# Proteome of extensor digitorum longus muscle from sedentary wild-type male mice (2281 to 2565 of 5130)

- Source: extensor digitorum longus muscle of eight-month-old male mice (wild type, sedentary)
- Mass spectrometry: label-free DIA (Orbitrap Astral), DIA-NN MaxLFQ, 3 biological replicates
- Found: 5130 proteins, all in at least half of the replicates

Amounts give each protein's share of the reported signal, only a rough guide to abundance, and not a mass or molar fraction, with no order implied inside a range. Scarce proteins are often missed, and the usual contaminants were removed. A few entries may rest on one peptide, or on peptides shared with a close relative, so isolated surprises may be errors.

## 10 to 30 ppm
- Abcd2
- Abcg2
- Acly
- Acsf3
- Acss2
- Actl6a
- Add1
- Ahcyl2/Ahcyl1
- Ak6
- Akap12
- Akap6
- Akt2
- Alg11
- Alpl
- Amacr
- Amdhd2
- Ankrd28
- Anp32e
- Antkmt
- Antxr2
- Apex1
- Api5
- Apod
- Appl1
- Araf/Raf1
- Arcn1
- Arfgap2
- Arih2
- Armc10
- Aspscr1
- Ass1
- Atp6v0a1
- Atp6v1h
- Atpaf1
- Bag2
- Bckdk
- Bub3
- C5
- Caprin1
- Carm1
- Ccpg1
- Cd47
- Cd55
- Cdh5
- CEFIP
- Chad
- Chchd4
- Chid1
- Chp1
- Cirbp
- Clcn5
- Clic5
- Clpx
- Clta
- Cmpk2
- Copg2/Copg1
- Coq4
- Cox7a2l
- Cpne3
- Cpq
- Cstb
- Ctnna1
- Dazap1
- Ddrgk1
- Deptor
- Dhx15
- Dnaja1
- Dnajb12
- Dnajc5
- Dnajc8
- Dnm2/Dnm3
- Eftud2
- Egln1
- Eif1ax
- Eif2b2
- Eif2b3
- Eif2b5
- Eif3k
- Eif3m
- Eif4a3
- Emc4
- Endod1
- Enoph1
- Enpep
- Eps15l1
- Erlin1
- Ermp1
- Esyt2
- Ewsr1
- Exoc5
- Faf1
- Fam114a2
- Fem1aa
- Flii
- Fn3krp
- Fubp1
- Gadd45gip1
- Galm
- Galt
- Gar1
- Gatb
- Gda
- Gmppb
- Gna13
- Gnpda1
- Gpaa1
- Gpx7
- Grsf1
- H1-1
- H2-L/H2-Q10/H2-K1
- Hacd3
- Hax1
- Herc4
- Hkdc1
- Hlcs
- Hm13
- Hp
- Hsdl2
- Igfbp7
- Igkv6-17
- Il1rap
- Insr
- Ist1
- Itga1
- Itih4
- Kank3
- Kbtbd13
- Khk
- Larp1
- Lclat1
- Lima1
- Lrg1
- Lrp1
- Lsm14a
- Lsm8
- Map1s
- Mapk3
- Mapk9
- Marchf5
- Mast1
- Mcat
- Mecp2
- Mff
- Micu1
- Mmgt1
- Mocs2
- Mrpl10
- Mrpl16
- Mrpl34
- Mrpl39
- Mrpl41
- Mrpl51
- Mrpl53
- Mrps10
- Mrps18a
- Mrps25
- Mrps5
- Mrps6
- Mta2
- Mterf2
- Mtmr1
- Mtmr6
- Myo18b
- Myo1d
- Nckap1
- Nol3
- Nop10
- Npc2
- Nub1
- Nucks1
- Nudcd1
- Nudcd2
- Nudt6
- Ogt
- Osbpl1a
- Otud7b
- Pacsin1
- Paox
- Papln
- Parva
- Pcmtd1
- Pcnp
- Pdcd10
- Pdk1
- Pecr
- Pex11b
- Pggt1b
- Pgm2l1
- Phykpl
- Picalm
- Pigs
- Pigu
- Pin4
- Pithd1
- Pnp
- Pnpla7
- Pnpla8
- Ppie
- Ppm1f
- Ppp1r13b
- Ppp2r5e
- Ppp6r2
- Prkag3
- Prkg1
- Prob1
- Prpsap2
- Prrc1
- Psph
- Ptp4a2/Ptp4a1
- Ptpmt1
- Pts
- Puf60
- Pxn
- R3hcc1
- Rab8a
- Rbmxl1
- Rcn2
- Reep1
- Rer1
- Rhog
- Rhot2
- Rnps1
- Rrbp1
- Rrm1
- S100a10
- Sap18
- Sdf4
- Sec24a
- Sec31a
- Sec62
- Septin8
- Serf2
- Sf3b3
- Slc3a2
- Snf8
- Snrpa
- Snrpd1
- Snrpd3
- Snx12
- Spcs1
- Spg7
- Srp54
- Srp72
- Stk38
- Stx12
- Stx7
- Stx8
- Sult1a1
- Sumo1
- Surf1
- Synrg
- Tacc2
- Tamm41
- Tbca
- Tbcel
- Tbrg4
- Tfrc
- Thbs1
- Thnsl2
- Tmem160
- Tmem256
- Tmem70
- Tnpo1/Tnpo2
- Tomm40l
- Tor1aip2
- Tsr2
- Ttc38
- Ttll12
- Tubb6
- U2af2
- Ube2g1
- Ube2v2
- Ube2z
- Usp13
- Usp7
- Utrn
- Vmp1
- Vps16
- Vps18
- Vps26b
- Vps28
- Vtn
- Vwa1
- Zc3h4
- Zyx